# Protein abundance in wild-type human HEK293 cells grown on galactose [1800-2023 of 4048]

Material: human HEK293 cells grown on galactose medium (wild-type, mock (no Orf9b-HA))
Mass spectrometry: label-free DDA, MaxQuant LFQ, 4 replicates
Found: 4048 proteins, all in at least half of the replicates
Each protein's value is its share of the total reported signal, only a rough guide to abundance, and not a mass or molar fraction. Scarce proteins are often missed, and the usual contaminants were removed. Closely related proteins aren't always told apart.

Zinc finger CCCH domain-containing protein 15 (ZC3H15) [Q8WU90]: 100 ppm; Electron transfer flavoprotein-ubiquinone oxidoreductase, mitochondrial (ETFDH) [Q16134]: 100 ppm; Nuclear pore complex protein Nup85 (NUP85) [Q9BW27]: 100 ppm; Putative peptidyl-tRNA hydrolase PTRHD1 (PTRHD1) [Q6GMV3]: 100 ppm; Protein PRRC1 (PRRC1) [Q96M27]: 100 ppm; RNA-binding protein 27 (RBM27) [Q9P2N5]: 100 ppm; Transcriptional activator protein Pur-alpha (PURA) [Q00577]: 100 ppm; 14 kDa phosphohistidine phosphatase (PHPT1) [Q9NRX4]: 100 ppm; Ubiquitin thioesterase OTUB1 (OTUB1) [Q96FW1]: 100 ppm; Serine palmitoyltransferase 1 (SPTLC1) [O15269]: 100 ppm; Large ribosomal subunit protein bL27m (MRPL27) [Q9P0M9]: 100 ppm; SWI/SNF-related matrix-associated actin-dependent regulator of chromatin subfamily B member 1 (SMARCB1) [Q12824]: 100 ppm; Four and a half LIM domains protein 1 (FHL1) [Q13642]: 100 ppm; NADH dehydrogenase [ubiquinone] 1 beta subcomplex subunit 3 (NDUFB3) [O43676]: 99 ppm; Signal peptidase complex catalytic subunit SEC11A (SEC11A) [P67812]: 99 ppm; Kinesin-like protein KIF22 (KIF22) [Q14807]: 99 ppm; Endophilin-A2 (SH3GL1) [Q99961]: 99 ppm; Double-stranded RNA-binding protein Staufen homolog 1 (STAU1) [O95793]: 99 ppm; Methyl-CpG-binding protein 2 (MECP2) [P51608]: 99 ppm; DNA replication licensing factor MCM2 (MCM2) [P49736]: 99 ppm; Histone acetyltransferase type B catalytic subunit (HAT1) [O14929]: 99 ppm.
ATP-binding cassette sub-family F member 2 (ABCF2) [Q9UG63]: 99 ppm; Pseudouridylate synthase 1 homolog (PUS1) [Q9Y606]: 99 ppm; Dual specificity mitogen-activated protein kinase kinase 2 (MAP2K2) [P36507]: 99 ppm; Twinfilin-1 (TWF1) [Q12792]: 99 ppm; ATP-dependent RNA helicase DDX42 (DDX42) [Q86XP3]: 99 ppm; Muscleblind-like protein 1 (MBNL1) [Q9NR56]: 98 ppm; ATP-dependent RNA helicase DHX33 (DHX33) [Q9H6R0]: 98 ppm; Evolutionarily conserved signaling intermediate in Toll pathway, mitochondrial (ECSIT) [Q9BQ95]: 98 ppm; Superkiller complex protein 8 (SKIC8) [Q9GZS3]: 98 ppm; Inverted formin-2 (INF2) [Q27J81]: 98 ppm; Ubiquitin-conjugating enzyme E2 D3 (UBE2D3/UBE2D2) [P61077]: 98 ppm, detected in 2 of 4; Retinoblastoma-binding protein 5 (RBBP5) [Q15291]: 98 ppm; Tetraspanin-6 (TSPAN6) [O43657]: 98 ppm; Mannosyl-oligosaccharide glucosidase (MOGS) [Q13724]: 98 ppm; U6 snRNA-associated Sm-like protein LSm3 (LSM3) [P62310]: 98 ppm; Podocalyxin (PODXL) [O00592]: 98 ppm; V-type proton ATPase subunit H (ATP6V1H) [Q9UI12]: 98 ppm; Alpha-actinin-1 (ACTN1) [P12814]: 98 ppm; Peptidyl-prolyl cis-trans isomerase H (PPIH) [O43447]: 98 ppm; Large ribosomal subunit protein uL1m (MRPL1) [Q9BYD6]: 98 ppm; YTH domain-containing family protein 2 (YTHDF2) [Q9Y5A9]: 98 ppm.
Sigma non-opioid intracellular receptor 1 (SIGMAR1) [Q99720]: 97 ppm; Probable ATP-dependent RNA helicase DDX28 (DDX28) [Q9NUL7]: 97 ppm; Zinc finger protein 638 (ZNF638) [Q14966]: 97 ppm; Lysosomal acid lipase/cholesteryl ester hydrolase (LIPA) [P38571]: 97 ppm; Desmoglein-2 (DSG2) [Q14126]: 97 ppm; N-alpha-acetyltransferase 25, NatB auxiliary subunit (NAA25) [Q14CX7]: 97 ppm; Proline-rich protein PRCC (PRCC) [Q92733]: 97 ppm; Survival motor neuron protein (SMN1) [Q16637]: 97 ppm; Isopentenyl-diphosphate Delta-isomerase 1 (IDI1) [Q13907]: 96 ppm; Methionine aminopeptidase 1 (METAP1) [P53582]: 96 ppm; E3 ubiquitin-protein ligase RBX1 (RBX1) [P62877]: 96 ppm; Ubiquilin-2 (UBQLN2) [Q9UHD9]: 96 ppm; Leucine-rich repeat-containing protein 41 (LRRC41) [Q15345]: 96 ppm; Mitochondrial import inner membrane translocase subunit Tim17-B (TIMM17B) [O60830]: 96 ppm; Transcriptional repressor CTCF (CTCF) [P49711]: 96 ppm; Small ribosomal subunit protein uS15m (MRPS15) [P82914]: 96 ppm; Gamma-glutamyl hydrolase (GGH) [Q92820]: 96 ppm; Ribosome production factor 1 (RPF1) [Q9H9Y2]: 96 ppm; Parafibromin (CDC73) [Q6P1J9]: 96 ppm; DNA-directed RNA polymerases I, II, and III subunit RPABC5 (POLR2L) [P62875]: 96 ppm; Protein jagunal homolog 1 (JAGN1) [Q8N5M9]: 96 ppm, detected in 3 of 4.
Pre-mRNA-splicing regulator WTAP (WTAP) [Q15007]: 96 ppm; ATP-dependent DNA helicase DDX31 (DDX31) [Q9H8H2]: 95 ppm; Guanylate kinase (GUK1) [Q16774]: 95 ppm; DNA-directed RNA polymerase II subunit RPB1 (POLR2A) [P24928]: 95 ppm; Long-chain-fatty-acid--CoA ligase 4 (ACSL4) [O60488]: 95 ppm; Dystrophin (DMD) [P11532]: 95 ppm; 6-phosphogluconolactonase (PGLS) [O95336]: 95 ppm; Importin-4 (IPO4) [Q8TEX9]: 95 ppm; Structural maintenance of chromosomes protein 4 (SMC4) [Q9NTJ3]: 95 ppm; Active regulator of SIRT1 (RPS19BP1) [Q86WX3]: 95 ppm; ESF1 homolog (ESF1) [Q9H501]: 95 ppm; eIF5-mimic protein 1 (BZW2) [Q9Y6E2]: 95 ppm; Proteasomal ubiquitin receptor ADRM1 (ADRM1) [Q16186]: 95 ppm; Regulator of microtubule dynamics protein 3 (RMDN3) [Q96TC7]: 94 ppm; Crooked neck-like protein 1 (CRNKL1) [Q9BZJ0]: 94 ppm; Dynamin-2 (DNM2) [P50570]: 94 ppm; Protein transport protein Sec31A (SEC31A) [O94979]: 94 ppm; Inner nuclear membrane protein Man1 (LEMD3) [Q9Y2U8]: 94 ppm; Mannose-6-phosphate isomerase (MPI) [P34949]: 94 ppm; Ganglioside GM2 activator (GM2A) [P17900]: 94 ppm; COP9 signalosome complex subunit 6 (COPS6) [Q7L5N1]: 94 ppm.
Lipid scramblase CLPTM1L (CLPTM1L) [Q96KA5]: 94 ppm; Ubiquitin-associated protein 2-like (UBAP2L) [Q14157]: 94 ppm; Large ribosomal subunit protein bL28m (MRPL28) [Q13084]: 94 ppm; Regulator of nonsense transcripts 1 (UPF1) [Q92900]: 93 ppm; Long-chain fatty acid transport protein 2 (SLC27A2) [O14975]: 93 ppm; Nuclear pore complex protein Nup160 (NUP160) [Q12769]: 93 ppm; Platelet-activating factor acetylhydrolase IB subunit alpha2 (PAFAH1B2) [P68402]: 93 ppm; Protein polybromo-1 (PBRM1) [Q86U86]: 93 ppm; Ras-related protein Rap-2b (RAP2B) [P61225]: 93 ppm; 5-hydroxymethyl-dUMP N-hydrolase (DNPH1) [O43598]: 93 ppm; Cancer-related nucleoside-triphosphatase (NTPCR) [Q9BSD7]: 93 ppm; Cell division cycle and apoptosis regulator protein 1 (CCAR1) [Q8IX12]: 93 ppm; Caveolin-1 (CAV1) [Q03135]: 93 ppm; Vesicle-associated membrane protein 8 (VAMP8) [Q9BV40]: 93 ppm; CDP-diacylglycerol--inositol 3-phosphatidyltransferase (CDIPT) [O14735]: 93 ppm; Jupiter microtubule associated homolog 1 (JPT1) [Q9UK76]: 93 ppm; Serine/threonine-protein phosphatase 5 (PPP5C) [P53041]: 93 ppm; Profilin-2 (PFN2) [P35080]: 93 ppm; Midasin (MDN1) [Q9NU22]: 92 ppm; cAMP-dependent protein kinase catalytic subunit alpha (PRKACA) [P17612]: 92 ppm; Actin-related protein 2/3 complex subunit 1B (ARPC1B) [O15143]: 92 ppm.
Serine hydrolase BPHL (BPHL) [Q86WA6]: 92 ppm; Sorcin (SRI) [P30626]: 92 ppm; Transcriptional repressor protein YY1 (YY1) [P25490]: 92 ppm; Small acidic protein (SMAP) [O00193]: 92 ppm, detected in 3 of 4; Tetratricopeptide repeat protein 1 (TTC1) [Q99614]: 92 ppm; Large ribosomal subunit protein mL62 (MRPL58) [Q14197]: 92 ppm; Ferritin heavy chain (FTH1) [P02794]: 92 ppm; Golgi membrane protein 1 (GOLM1) [Q8NBJ4]: 92 ppm; Golgi SNAP receptor complex member 1 (GOSR1) [O95249]: 92 ppm; Stromal cell-derived factor 2 (SDF2) [Q99470]: 92 ppm; Ceroid-lipofuscinosis neuronal protein 6 (CLN6) [Q9NWW5]: 91 ppm; Nucleoside diphosphate kinase, mitochondrial (NME4) [O00746]: 91 ppm; Guanine nucleotide-binding protein G(i) subunit alpha-1 (GNAI1) [P63096]: 91 ppm; Methylosome subunit pICln (CLNS1A) [P54105]: 91 ppm; Transmembrane emp24 domain-containing protein 1 (TMED1) [Q13445]: 91 ppm; Pyridoxal kinase (PDXK) [O00764]: 91 ppm; Small ribosomal subunit protein uS5m (MRPS5) [P82675]: 91 ppm; Bcl-2-like protein 13 (BCL2L13) [Q9BXK5]: 91 ppm; E3 ubiquitin-protein ligase BRE1B (RNF40) [O75150]: 91 ppm; NADH dehydrogenase [ubiquinone] 1 alpha subcomplex subunit 11 (NDUFA11) [Q86Y39]: 91 ppm; Dynamin-1-like protein (DNM1L) [O00429]: 91 ppm.
Cytoplasmic dynein 1 light intermediate chain 1 (DYNC1LI1) [Q9Y6G9]: 91 ppm; Transcriptional repressor p66-beta (GATAD2B) [Q8WXI9]: 91 ppm; A-kinase anchor protein 12 (AKAP12) [Q02952]: 91 ppm; Eukaryotic translation initiation factor 5 (EIF5) [P55010]: 91 ppm; 26S proteasome non-ATPase regulatory subunit 8 (PSMD8) [P48556]: 91 ppm; Nuclear pore complex protein Nup88 (NUP88) [Q99567]: 91 ppm; Cadherin-2 (CDH2) [P19022]: 91 ppm; Protein phosphatase 1G (PPM1G) [O15355]: 91 ppm; N-acetylglucosamine-6-sulfatase (GNS) [P15586]: 91 ppm; Iron-sulfur cluster transfer protein NUBPL (NUBPL) [Q8TB37]: 90 ppm; Lysophosphatidylcholine acyltransferase 1 (LPCAT1) [Q8NF37]: 90 ppm; Branched-chain-amino-acid aminotransferase, cytosolic (BCAT1) [P54687]: 90 ppm; Frataxin, mitochondrial (FXN) [Q16595]: 90 ppm; Alcohol dehydrogenase class-3 (ADH5) [P11766]: 90 ppm; Solute carrier family 12 member 2 (SLC12A2) [P55011]: 90 ppm; Retinal dehydrogenase 2 (ALDH1A2) [O94788]: 90 ppm; Alpha-soluble NSF attachment protein (NAPA) [P54920]: 90 ppm; Transmembrane protein 201 (TMEM201) [Q5SNT2]: 90 ppm; Golgi integral membrane protein 4 (GOLIM4) [O00461]: 90 ppm; RNA-binding protein FXR2 (FXR2) [P51116]: 90 ppm; Synapse-associated protein 1 (SYAP1) [Q96A49]: 90 ppm.
Glycine dehydrogenase (decarboxylating), mitochondrial (GLDC) [P23378]: 90 ppm; Pogo transposable element with ZNF domain (POGZ) [Q7Z3K3]: 90 ppm; High mobility group protein HMGI-C (HMGA2) [P52926]: 89 ppm; Glycylpeptide N-tetradecanoyltransferase 1 (NMT1) [P30419]: 89 ppm; Double-strand-break repair protein rad21 homolog (RAD21) [O60216]: 89 ppm; ATP-binding cassette sub-family E member 1 (ABCE1) [P61221]: 89 ppm; Long-chain-fatty-acid--CoA ligase 1 (ACSL1) [P33121]: 89 ppm; Calponin-3 (CNN3) [Q15417]: 89 ppm; DNA-directed RNA polymerase II subunit RPB7 (POLR2G) [P62487]: 89 ppm; Protein SGT1 homolog (SUGT1) [Q9Y2Z0]: 89 ppm; Mitochondrial chaperone BCS1 (BCS1L) [Q9Y276]: 89 ppm; Methionine adenosyltransferase 2 subunit beta (MAT2B) [Q9NZL9]: 89 ppm; DNA-directed RNA polymerases I and III subunit RPAC2 (POLR1D) [P0DPB6]: 88 ppm; KIF-binding protein (KIFBP) [Q96EK5]: 88 ppm; Laminin subunit gamma-1 (LAMC1) [P11047]: 88 ppm; High mobility group nucleosome-binding domain-containing protein 5 (HMGN5) [P82970]: 88 ppm; Pyruvate dehydrogenase protein X component, mitochondrial (PDHX) [O00330]: 88 ppm; Guanine nucleotide-exchange factor SEC12 (PREB) [Q9HCU5]: 88 ppm; Plectin (PLEC) [Q15149]: 88 ppm; V-type proton ATPase subunit d 1 (ATP6V0D1) [P61421]: 88 ppm; Large ribosomal subunit protein mL52 (MRPL52) [Q86TS9]: 88 ppm.
Dolichyl pyrophosphate Glc1Man9GlcNAc2 alpha-1,3-glucosyltransferase (ALG8) [Q9BVK2]: 88 ppm; Cation-dependent mannose-6-phosphate receptor (M6PR) [P20645]: 88 ppm; 5'-deoxynucleotidase HDDC2 (HDDC2) [Q7Z4H3]: 88 ppm; Inosine triphosphate pyrophosphatase (ITPA) [Q9BY32]: 88 ppm; Mitochondrial import inner membrane translocase subunit TIM14 (DNAJC19) [Q96DA6]: 88 ppm; RNA helicase aquarius (AQR) [O60306]: 87 ppm; UDP-N-acetylglucosamine--peptide N-acetylglucosaminyltransferase 110 kDa subunit (OGT) [O15294]: 87 ppm; Ribosome maturation protein SBDS (SBDS) [Q9Y3A5]: 87 ppm; OCIA domain-containing protein 2 (OCIAD2) [Q56VL3]: 87 ppm; Choline/ethanolaminephosphotransferase 1 (CEPT1) [Q9Y6K0]: 87 ppm; Ribonuclease P protein subunit p30 (RPP30) [P78346]: 87 ppm; Scavenger receptor class B member 1 (SCARB1) [Q8WTV0]: 87 ppm; PTB domain-containing engulfment adapter protein 1 (GULP1) [Q9UBP9]: 87 ppm; COUP transcription factor 2 (NR2F2) [P24468]: 87 ppm; Cytosolic non-specific dipeptidase (CNDP2) [Q96KP4]: 87 ppm; Mitochondrial carrier homolog 1 (MTCH1) [Q9NZJ7]: 87 ppm; Interferon-induced, double-stranded RNA-activated protein kinase (EIF2AK2) [P19525]: 86 ppm; Golgi apparatus protein 1 (GLG1) [Q92896]: 86 ppm; N-alpha-acetyltransferase 10 (NAA10) [P41227]: 86 ppm; Programmed cell death protein 6 (PDCD6) [O75340]: 86 ppm; 28S rRNA (uridine-N(3))-methyltransferase (SPOUT1) [Q5T280]: 86 ppm.
Golgin subfamily A member 3 (GOLGA3) [Q08378]: 86 ppm; Something about silencing protein 10 (UTP3) [Q9NQZ2]: 86 ppm; Ribosome-recycling factor, mitochondrial (MRRF) [Q96E11]: 86 ppm; Iron-sulfur cluster assembly enzyme ISCU (ISCU) [Q9H1K1]: 86 ppm; Sentrin-specific protease 3 (SENP3) [Q9H4L4]: 86 ppm; NADH dehydrogenase [ubiquinone] 1 beta subcomplex subunit 8, mitochondrial (NDUFB8) [O95169]: 86 ppm; Selenoprotein F (SELENOF) [O60613]: 86 ppm; Nipped-B-like protein (NIPBL) [Q6KC79]: 86 ppm; Fanconi anemia group D2 protein (FANCD2) [Q9BXW9]: 86 ppm; Heme A synthase COX15 (COX15) [Q7KZN9]: 86 ppm; Atlastin-2 (ATL2) [Q8NHH9]: 85 ppm; ER membrane protein complex subunit 3 (EMC3) [Q9P0I2]: 85 ppm; Sex comb on midleg-like protein 2 (SCML2) [Q9UQR0]: 85 ppm; Large ribosomal subunit protein uL14m (MRPL14) [Q6P1L8]: 85 ppm; Lysine-specific demethylase PHF2 (PHF2) [O75151]: 85 ppm; Transcription factor Sp1 (SP1) [P08047]: 85 ppm; Large ribosomal subunit protein uL30m (MRPL30) [Q8TCC3]: 85 ppm, detected in 3 of 4; RNA-binding protein 7 (RBM7) [Q9Y580]: 85 ppm; Ubiquinol-cytochrome c reductase complex assembly factor 1 (UQCC1) [Q9NVA1]: 85 ppm; Platelet-activating factor acetylhydrolase IB subunit alpha1 (PAFAH1B3) [Q15102]: 85 ppm; Tubulin beta-6 chain (TUBB6) [Q9BUF5]: 85 ppm.
Cytochrome c oxidase assembly protein COX11, mitochondrial (COX11) [Q9Y6N1]: 85 ppm; Histone acetyltransferase KAT7 (KAT7) [O95251]: 85 ppm; Ataxin-10 (ATXN10) [Q9UBB4]: 85 ppm; Heat shock 70 kDa protein 4L (HSPA4L) [O95757]: 85 ppm; Lysine-specific histone demethylase 1A (KDM1A) [O60341]: 85 ppm; DNA ligase 3 (LIG3) [P49916]: 85 ppm; CD166 antigen (ALCAM) [Q13740]: 85 ppm; Probable ATP-dependent RNA helicase DDX10 (DDX10) [Q13206]: 84 ppm; Calpain small subunit 1 (CAPNS1) [P04632]: 84 ppm; ATP-dependent RNA helicase DDX19A (DDX19A) [Q9NUU7]: 84 ppm; Aspartate aminotransferase, cytoplasmic (GOT1) [P17174]: 84 ppm; NFU1 iron-sulfur cluster scaffold homolog, mitochondrial (NFU1) [Q9UMS0]: 84 ppm; Probable ATP-dependent RNA helicase DDX20 (DDX20) [Q9UHI6]: 84 ppm; Tripeptidyl-peptidase 2 (TPP2) [P29144]: 84 ppm.